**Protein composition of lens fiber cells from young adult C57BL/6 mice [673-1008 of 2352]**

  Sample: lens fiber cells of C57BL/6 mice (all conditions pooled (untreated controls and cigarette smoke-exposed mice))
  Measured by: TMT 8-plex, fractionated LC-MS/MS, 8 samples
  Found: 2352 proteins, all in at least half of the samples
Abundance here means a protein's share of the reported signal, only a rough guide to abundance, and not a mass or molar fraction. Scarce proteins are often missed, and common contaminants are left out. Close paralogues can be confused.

rank,symbol,protein,amount (%)
673,Ptpa,Serine/threonine-protein phosphatase 2A activator,0.026
674,Adprh,ADP-ribosylhydrolase ARH1,0.026
675,Rala,Ras-related protein Ral-A,0.026
676,Akr1e2,"1,5-anhydro-D-fructose reductase",0.026
677,Sec31a,Protein transport protein Sec31A,0.026
678,Bin1,Bin1 protein,0.025
679,Ckm,Creatine kinase M-type,0.025
680,Rpl14,Large ribosomal subunit protein eL14,0.025
681,Gyg,Glycogenin,0.025
682,Rps25,40S ribosomal protein S25,0.025
683,Usp24,Ubiquitin carboxyl-terminal hydrolase 24,0.025
684,Rsu1,Ras suppressor protein 1,0.025
685,Serpinb6b,NK13,0.025
686,Cmpk1,UMP-CMP kinase,0.025
687,Rab10,Ras-related protein Rab-10,0.025
688,Tbc1d15,TBC1 domain family member 15,0.025
689,Psme2,Proteasome activator complex subunit 2,0.025
690,Arcn1,Coatomer subunit delta,0.025
691,Uchl3,Ubiquitin carboxyl-terminal hydrolase isozyme L3,0.025
692,Psmb6,Proteasome subunit beta type-6,0.025
693,Rcn1,Reticulocalbin-1,0.025
694,Septin7,Septin-7,0.025
695,Maged1,Melanoma-associated antigen D1,0.025
696,Prkcd,Protein kinase C delta type,0.025
697,Sirt2,NAD-dependent protein deacetylase sirtuin-2,0.025
698,Acad11,Acyl-CoA dehydrogenase family member 11,0.025
699,Ppid,Peptidyl-prolyl cis-trans isomerase D,0.025
700,Ppcs,Phosphopantothenate--cysteine ligase,0.024
701,Ppp5c,Serine/threonine-protein phosphatase 5,0.024
702,Anxa7,Annexin A7,0.024
703,Pcbp2,Poly(rC)-binding protein 2,0.024
704,Eif4a3,Eukaryotic initiation factor 4A-III,0.024
705,Rad23a,UV excision repair protein RAD23 homolog A,0.024
706,Kpna6,Importin subunit alpha,0.024
707,Psma2,Proteasome subunit alpha type-2,0.024
708,Ndufb5,"NADH dehydrogenase [ubiquinone] 1 beta subcomplex subunit 5, mitochondrial",0.024
709,Ppme1,Protein phosphatase methylesterase 1,0.024
710,Cryzl1,Quinone oxidoreductase-like protein 1,0.024
711,Psmd8,26S proteasome non-ATPase regulatory subunit 8,0.024
712,Etfa,"Electron transfer flavoprotein subunit alpha, mitochondrial",0.024
713,Fnta,Protein farnesyltransferase/geranylgeranyltransferase type-1 subunit alpha,0.024
714,Mapre1,Microtubule-associated protein RP/EB family member 1,0.024
715,Rabggta,Geranylgeranyl transferase type-2 subunit alpha,0.024
716,Cadm1,Cell adhesion molecule 1,0.024
717,Dnase2b,Deoxyribonuclease-2-beta,0.024
718,Ap2a2,AP-2 complex subunit alpha-2,0.024
719,Eif4e,Eukaryotic translation initiation factor 4E,0.024
720,Nudt16l1,Tudor-interacting repair regulator protein,0.024
721,Purb,Transcriptional regulator protein Pur-beta,0.024
722,Vat1,Synaptic vesicle membrane protein VAT-1 homolog,0.024
723,Ppp3ca,Protein phosphatase 3 catalytic subunit alpha,0.023
724,Pdlim5,ENH isoform 1d,0.023
725,Gpx4,Phospholipid hydroperoxide glutathione peroxidase GPX4,0.023
726,Tsnax,Translin-associated protein X,0.023
727,Mocs2,Molybdopterin synthase catalytic subunit,0.023
728,Hagh,"Hydroxyacylglutathione hydrolase, mitochondrial",0.023
729,Rps23,Small ribosomal subunit protein uS12,0.023
730,Hnrnpab,Heterogeneous nuclear ribonucleoprotein A/B,0.023
731,Capns1,Calpain small subunit 1,0.023
732,Fhl1,Four and a half LIM domains protein 1,0.023
733,Ddah2,Putative hydrolase DDAH2,0.023
734,Phpt1,14 kDa phosphohistidine phosphatase,0.023
735,Dynll1,"Dynein light chain 1, cytoplasmic",0.023
736,Rpl31,Large ribosomal subunit protein eL31,0.023
737,Nploc4,Nuclear protein localization protein 4 homolog,0.023
738,Sar1a,GTP-binding protein SAR1a,0.023
739,Dst,Dystonin,0.023
740,Naxd,ATP-dependent (S)-NAD(P)H-hydrate dehydratase,0.023
741,Skt,Sickle tail protein,0.022
742,Ap1m1,AP-1 complex subunit mu-1,0.022
743,Fn3k,Fructosamine-3-kinase,0.022
744,Mpi,Mannose-6-phosphate isomerase,0.022
745,Cnrip1,CB1 cannabinoid receptor-interacting protein 1,0.022
746,Rpl22,Large ribosomal subunit protein eL22,0.022
747,Vdac1,Non-selective voltage-gated ion channel VDAC1,0.022
748,Umps,Uridine 5'-monophosphate synthase,0.022
749,Arpc3,Actin-related protein 2/3 complex subunit 3,0.022
750,Hnrnpd,Heterogeneous nuclear ribonucleoprotein D0,0.022
751,Uba6,Ubiquitin-like modifier-activating enzyme 6,0.022
752,Ube2m,NEDD8-conjugating enzyme Ubc12,0.022
753,Mapre2,Microtubule-associated protein RP/EB family member 2,0.022
754,Vps29,Vacuolar protein sorting-associated protein 29,0.022
755,Tpmt,Thiopurine S-methyltransferase,0.022
756,Atxn10,Ataxin-10,0.022
757,Eif4g3,Eukaryotic translation initiation factor 4 gamma 3,0.022
758,Abcf1,ATP-binding cassette sub-family F member 1,0.022
759,Inf2,Inverted formin-2,0.022
760,Cox4i1,"Cytochrome c oxidase subunit 4 isoform 1, mitochondrial",0.022
761,Pcbd1,Pterin-4-alpha-carbinolamine dehydratase,0.021
762,Bag5,BAG family molecular chaperone regulator 5,0.021
763,Prmt5,Protein arginine N-methyltransferase 5,0.021
764,Rraga,Ras-related GTP-binding protein A,0.021
765,Cacybp,Calcyclin-binding protein,0.021
766,Crk,Adapter molecule crk,0.021
767,Rplp1,Large ribosomal subunit protein P1,0.021
768,Pafah1b3,Platelet-activating factor acetylhydrolase IB subunit alpha1,0.021
769,Prkaca,cAMP-dependent protein kinase catalytic subunit alpha,0.021
770,Snta1,Alpha-1-syntrophin,0.021
771,Ufc1,Ubiquitin-fold modifier-conjugating enzyme 1,0.021
772,Rps20,Small ribosomal subunit protein uS10,0.021
773,Rras,Ras-related protein R-Ras,0.021
774,Rpl26,60S ribosomal protein L26,0.021
775,Atp2a2,Sarcoplasmic/endoplasmic reticulum calcium ATPase 2,0.021
776,Dnaja2,DnaJ homolog subfamily A member 2,0.021
777,Ppp3r1,Calcineurin subunit B type 1,0.021
778,Tnpo3,Transportin-3,0.021
779,Septin2,Septin-2,0.021
780,Mpst,3-mercaptopyruvate sulfurtransferase,0.021
781,Rpl15,Large ribosomal subunit protein eL15,0.02
782,Tom1,Target of Myb protein 1,0.02
783,As3mt,Arsenite methyltransferase,0.02
784,Crygf,Gamma-crystallin F,0.02
785,Tars1,"Threonine--tRNA ligase 1, cytoplasmic",0.02
786,Stub1,E3 ubiquitin-protein ligase CHIP,0.02
787,Oat,"Ornithine aminotransferase, mitochondrial",0.02
788,Erich5,Glutamate-rich protein 5,0.02
789,Nek9,Serine/threonine-protein kinase Nek9,0.02
790,Cyfip1,Cytoplasmic FMR1-interacting protein 1,0.02
791,Ftl1,Ferritin light chain 1,0.02
792,Myl12b,Myosin regulatory light chain 12B,0.02
793,Slc3a2,Amino acid transporter heavy chain SLC3A2,0.02
794,Stmn1,Stathmin,0.02
795,Tagln2,Transgelin-2,0.02
796,Acp1,Acp1 protein,0.02
797,Ipo11,Importin-11,0.02
798,Got1,"Aspartate aminotransferase, cytoplasmic",0.02
799,Rap1gds1,Rap1 GTPase-GDP dissociation stimulator 1,0.02
800,Atg3,Ubiquitin-like-conjugating enzyme ATG3,0.02
801,Ufd1,Ubiquitin recognition factor in ER-associated degradation protein 1,0.02
802,Rps14,Small ribosomal subunit protein uS11,0.019
803,Spg20,"Spastic paraplegia 20, spartin (Troyer syndrome) homolog (human)",0.019
804,Arpc5l,Actin-related protein 2/3 complex subunit 5-like protein,0.019
805,Calr,Calreticulin,0.019
806,Nsf,Vesicle-fusing ATPase,0.019
807,Capza2,F-actin-capping protein subunit alpha-2,0.019
808,Ngef,Ephexin-1,0.019
809,Cryz,Quinone oxidoreductase,0.019
810,Aimp1,Aminoacyl tRNA synthase complex-interacting multifunctional protein 1,0.019
811,Gipc1,PDZ domain-containing protein GIPC1,0.019
812,Tsn,Translin,0.019
813,Pde6d,"Retinal rod rhodopsin-sensitive cGMP 3',5'-cyclic phosphodiesterase subunit delta",0.019
814,Prkar2a,cAMP-dependent protein kinase type II-alpha regulatory subunit,0.019
815,Prkag1,5'-AMP-activated protein kinase subunit gamma-1,0.019
816,Chn1,N-chimaerin,0.019
817,Cuta,Protein CutA,0.019
818,Nudt3,Diphosphoinositol polyphosphate phosphohydrolase 1,0.019
819,Arih1,E3 ubiquitin-protein ligase ARIH1,0.019
820,Gsk3a,Glycogen synthase kinase-3 alpha,0.019
821,Pnp,Purine nucleoside phosphorylase,0.019
822,Rpl37a,Large ribosomal subunit protein eL43,0.019
823,Rab5c,Ras-related protein Rab-5C,0.019
824,Lima1,LIM domain and actin-binding protein 1,0.019
825,Capn1,Calpain-1 catalytic subunit,0.018
826,Dctn5,Dynactin subunit 5,0.018
827,Maged2,Maged2 protein,0.018
828,Hnrnph3,Heterogeneous nuclear ribonucleoprotein H3,0.018
829,Dctn4,Dynactin subunit 4,0.018
830,Eif4g2,Eukaryotic translation initiation factor 4 gamma 2,0.018
831,Rps28,40S ribosomal protein S28,0.018
832,Coasy,Bifunctional coenzyme A synthase,0.018
833,Ctps2,CTP synthase 2,0.018
834,Atox1,Copper transport protein ATOX1,0.018
835,Rheb,GTP-binding protein Rheb,0.018
836,Pip5kl1,Phosphatidylinositol 4-phosphate 5-kinase-like protein 1,0.018
837,Ppil1,Peptidyl-prolyl cis-trans isomerase-like 1,0.018
838,Sepsecs,O-phosphoseryl-tRNA(Sec) selenium transferase,0.018
839,Rpl27a,Large ribosomal subunit protein uL15,0.018
840,Eif2b2,Translation initiation factor eIF2B subunit beta,0.018
841,Pfn2,Profilin-2,0.018
842,Jpt2,Jupiter microtubule associated homolog 2,0.018
843,Ppp2r2a,Serine/threonine-protein phosphatase 2A 55 kDa regulatory subunit B alpha isoform,0.018
844,Psmd14,26S proteasome non-ATPase regulatory subunit 14,0.018
845,Hsph1,Heat shock protein 105 kDa,0.018
846,Gsr,"Glutathione reductase, mitochondrial",0.018
847,Sod2,"Superoxide dismutase [Mn], mitochondrial",0.018
848,Rps16,Small ribosomal subunit protein uS9,0.018
849,Ist1,IST1 homolog,0.018
850,Cdc42bpa,Non-specific serine/threonine protein kinase,0.018
851,Idi1,Isopentenyl-diphosphate Delta-isomerase 1,0.018
852,Selenbp1,Methanethiol oxidase,0.018
853,Pacsin2,Protein kinase C and casein kinase substrate in neurons protein 2,0.018
854,Ndufa4,Cytochrome c oxidase subunit NDUFA4,0.018
855,Csnk2b,Casein kinase II subunit beta,0.018
856,Camk2d,Calcium/calmodulin-dependent protein kinase type II subunit delta,0.017
857,Rpl34,Large ribosomal subunit protein eL34,0.017
858,Dnajb2,DnaJ homolog subfamily B member 2,0.017
859,Cops8,COP9 signalosome complex subunit 8,0.017
860,Gnpda2,Glucosamine-6-phosphate deaminase 2,0.017
861,Psmd4,26S proteasome non-ATPase regulatory subunit 4,0.017
862,Cd44,CD44 antigen,0.017
863,Brk1,Protein BRICK1,0.017
864,Fh,"Fumarate hydratase, mitochondrial",0.017
865,Pgp,Glycerol-3-phosphate phosphatase,0.017
866,Slc25a3,"Phosphate carrier protein, mitochondrial",0.017
867,Ipo8,Importin-8,0.017
868,Hsd17b4,Peroxisomal multifunctional enzyme type 2,0.017
869,Mtor,Serine/threonine-protein kinase mTOR,0.017
870,Gstz1,Maleylacetoacetate isomerase,0.017
871,Rpl38,Large ribosomal subunit protein eL38,0.017
872,Prkaa1,Non-specific serine/threonine protein kinase,0.017
873,Gmfb,Glia maturation factor beta,0.017
874,Nudt2,Bis(5'-nucleosyl)-tetraphosphatase [asymmetrical],0.017
875,Cald1,Caldesmon 1,0.017
876,Sec13,Protein SEC13 homolog,0.017
877,Ptbp2,Polypyrimidine tract-binding protein 2,0.017
878,Map2k2,Dual-specificity mitogen-activated protein kinase kinase 2,0.017
879,Hnrnpl,Heterogeneous nuclear ribonucleoprotein L,0.017
880,H3c1,Histone H3.1,0.017
881,Ogt,UDP-N-acetylglucosamine--peptide N-acetylglucosaminyltransferase 110 kDa subunit,0.017
882,Tsg101,Tumor susceptibility gene 101 protein,0.017
883,Aacs,Acetoacetyl-CoA synthetase,0.017
884,Nek7,Serine/threonine-protein kinase Nek7,0.017
885,H2az2,Histone H2A.V,0.017
886,Lsamp,Limbic system-associated membrane protein,0.017
887,Copg2,Coatomer subunit gamma-2,0.017
888,Ttll12,Tubulin--tyrosine ligase-like protein 12,0.017
889,Fkbp1a,Peptidyl-prolyl cis-trans isomerase FKBP1A,0.017
890,Rps26,Small ribosomal subunit protein eS26,0.017
891,St13,Hsc70-interacting protein,0.017
892,Nisch,Nischarin,0.016
893,Prps2,Ribose-phosphate pyrophosphokinase 2,0.016
894,Hspe1,"10 kDa heat shock protein, mitochondrial",0.016
895,Tardbp,TAR DNA-binding protein 43,0.016
896,Carhsp1,Calcium-regulated heat stable protein 1,0.016
897,Slc2a1,"Solute carrier family 2, facilitated glucose transporter member 1",0.016
898,Copg1,Coatomer subunit gamma-1,0.016
899,Cul2,Cullin-2,0.016
900,Wars1,"Tryptophan--tRNA ligase, cytoplasmic",0.016
901,Nutf2,Nuclear transport factor 2,0.016
902,Gamt,Guanidinoacetate N-methyltransferase,0.016
903,Ube2d2,Ubiquitin-conjugating enzyme E2 D2,0.016
904,Dtd2,D-aminoacyl-tRNA deacylase 2,0.016
905,H1-2,Histone H1.2,0.016
906,Guk1,Guanylate kinase,0.016
907,Rangap1,Ran GTPase-activating protein 1,0.016
908,Ptges3,Prostaglandin E synthase 3,0.016
909,Jup,Junction plakoglobin,0.016
910,Wipi2,WD repeat domain phosphoinositide-interacting protein 2,0.016
911,Eif2a,Eukaryotic translation initiation factor 2A,0.016
912,Hnrnpf,Heterogeneous nuclear ribonucleoprotein F,0.016
913,Arl8a,ADP-ribosylation factor-like protein 8A,0.016
914,Dynlrb1,Dynein light chain roadblock,0.016
915,Mtmr7,Phosphatidylinositol-3-phosphate phosphatase MTMR7,0.016
916,Lypla1,Acyl-protein thioesterase 1,0.016
917,Atp5f1a,"ATP synthase F(1) complex subunit alpha, mitochondrial",0.016
918,Fam114a1,Protein Noxp20,0.016
919,Hnrnpm,Heterogeneous nuclear ribonucleoprotein M,0.016
920,Faf2,FAS-associated factor 2,0.016
921,Usp7,Ubiquitin carboxyl-terminal hydrolase 7,0.016
922,Sec23a,Protein transport protein SEC23,0.016
923,Lhpp,Phospholysine phosphohistidine inorganic pyrophosphate phosphatase,0.016
924,Pdcd5,Programmed cell death protein 5,0.016
925,Csad,Cysteine sulfinic acid decarboxylase,0.016
926,Gfus,GDP-L-fucose synthase,0.016
927,Ube2h,Ubiquitin-conjugating enzyme E2 H,0.016
928,Sec22b,Vesicle-trafficking protein SEC22b,0.016
929,Pstpip2,Proline-serine-threonine phosphatase-interacting protein 2,0.016
930,Hmgb1,High mobility group protein B1,0.016
931,Pmm2,Phosphomannomutase 2,0.016
932,Vps26b,Vacuolar protein sorting-associated protein 26B,0.016
933,Rbbp4,Histone-binding protein RBBP4,0.015
934,Rab18,Ras-related protein Rab-18,0.015
935,Kras,GTPase KRas,0.015
936,Uba5,Ubiquitin-like modifier-activating enzyme 5,0.015
937,Mob3b,MOB kinase activator 3B,0.015
938,Txnrd1,"Thioredoxin reductase 1, cytoplasmic",0.015
939,Aak1,AP2-associated protein kinase 1,0.015
940,Nol3,Nucleolar protein 3,0.015
941,Snx18,Sorting nexin,0.015
942,Trex1,Three-prime repair exonuclease 1,0.015
943,Rab1b,Ras-related protein Rab-1B,0.015
944,Atp1b3,Sodium/potassium-transporting ATPase subunit beta-3,0.015
945,Camk2g,Calcium/calmodulin-dependent protein kinase type II subunit gamma,0.015
946,Mras,Ras-related protein M-Ras,0.015
947,Bax,Apoptosis regulator BAX,0.015
948,Picalm,Phosphatidylinositol-binding clathrin assembly protein,0.015
949,Ank3,Ankyrin-3,0.015
950,Ppm1b,Ppm1b protein,0.015
951,Ykt6,Synaptobrevin homolog YKT6,0.015
952,Tpd52,Tumor protein D52,0.015
953,Casp7,Caspase-7,0.015
954,Tnfaip6,Tumor necrosis factor-inducible gene 6 protein,0.015
955,Txndc12,Thioredoxin domain-containing protein 12,0.015
956,Elmo2,Engulfment and cell motility protein 2,0.015
957,Ilk,Scaffold protein ILK,0.015
958,Ndufs7,"NADH dehydrogenase [ubiquinone] iron-sulfur protein 7, mitochondrial",0.015
959,Prkar2b,cAMP-dependent protein kinase type II-beta regulatory subunit,0.015
960,Tbcc,Tubulin-specific chaperone C,0.015
961,Ndufb11,"NADH dehydrogenase [ubiquinone] 1 beta subcomplex subunit 11, mitochondrial",0.015
962,QNG1,Queuosine 5'-phosphate N-glycosylase/hydrolase,0.015
963,Faim,Fas apoptotic inhibitory molecule 1,0.015
964,Pex5l,PEX5-related protein,0.015
965,Msra,Mitochondrial peptide methionine sulfoxide reductase,0.015
966,Vps36,Vacuolar protein-sorting-associated protein 36,0.015
967,Tpd52l2,Tumor protein D54,0.015
968,Gna13,Guanine nucleotide-binding protein subunit alpha-13,0.015
969,Tpm3-rs7,"Tropomyosin 3, related sequence 7",0.015
970,Ric8a,Chaperone Ric-8A,0.015
971,Strap,Serine-threonine kinase receptor-associated protein,0.015
972,Nudt4,Diphosphoinositol polyphosphate phosphohydrolase 2,0.014
973,Hk2,Hexokinase-2,0.014
974,Drg2,Developmentally-regulated GTP-binding protein 2,0.014
975,Stat5b,Signal transducer and activator of transcription 5B,0.014
976,Arpc5,Actin-related protein 2/3 complex subunit 5,0.014
977,Rpl35,Large ribosomal subunit protein uL29,0.014
978,Pdcd4,Programmed cell death protein 4,0.014
979,Rabep1,Rab GTPase-binding effector protein 1,0.014
980,Plxnb2,Plexin-B2,0.014
981,Pfas,Phosphoribosylformylglycinamidine synthase,0.014
982,Rpl36a-ps1,"Ribosomal protein L36A, pseudogene 1",0.014
983,G3bp1,Ras GTPase-activating protein-binding protein 1,0.014
984,Dcps,m7GpppX diphosphatase,0.014
985,Trnt1,"CCA tRNA nucleotidyltransferase 1, mitochondrial",0.014
986,Rai14,Ankycorbin,0.014
987,Lcmt1,Leucine carboxyl methyltransferase 1,0.014
988,Etfb,Electron transfer flavoprotein subunit beta,0.014
989,Hnrnph1,Heterogeneous nuclear ribonucleoprotein H,0.014
990,Birc7,Baculoviral IAP repeat-containing protein 7,0.014
991,Mypn,Myopalladin,0.014
992,Pfdn5,Prefoldin subunit 5,0.014
993,Engase,Cytosolic endo-beta-N-acetylglucosaminidase,0.014
994,Chmp2a,Charged multivesicular body protein 2a,0.014
995,Trappc3,Trafficking protein particle complex subunit 3,0.014
996,Stambpl1,AMSH-like protease,0.014
997,Hlcs,Biotin--protein ligase,0.014
998,Kpna3,Importin subunit alpha-4,0.014
999,Prelid1,"PRELI domain-containing protein 1, mitochondrial",0.014
1000,Cstf2,Cleavage stimulation factor subunit 2,0.014
1001,Snx6,Sorting nexin-6,0.014
1002,Nanp,N-acylneuraminate-9-phosphatase,0.014
1003,Ctsd,Cathepsin D,0.014
1004,Arhgef17,Rho guanine nucleotide exchange factor 17,0.014
1005,Pbdc1,Protein PBDC1,0.014
1006,Pitpnb,Phosphatidylinositol transfer protein beta isoform,0.014
1007,Mdp1,Magnesium-dependent phosphatase 1,0.014
1008,Coro1b,Coronin-1B,0.014